rps15 Small ribosomal subunit protein uS15 in Methanococcus maripaludis

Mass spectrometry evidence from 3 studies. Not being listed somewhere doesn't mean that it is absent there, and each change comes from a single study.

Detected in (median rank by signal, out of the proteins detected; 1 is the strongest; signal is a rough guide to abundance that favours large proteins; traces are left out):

cultured cells (Methanococcus maripaludis with Desulfovibrio vulgaris) | rank 150 of 3000 (1 study)
cultured cells | rank 210 of 730 (3 studies, 25 to 310)

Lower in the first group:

syntrophic coculture of Methanococcus maripaludis and Desulfovibrio vulgaris | HR2 coculture sample 300 vs ancestral coculture | 1.7× (n=5)
syntrophic coculture of Methanococcus maripaludis and Desulfovibrio vulgaris | HR2 coculture sample 1000 vs ancestral coculture | 2× (n=5)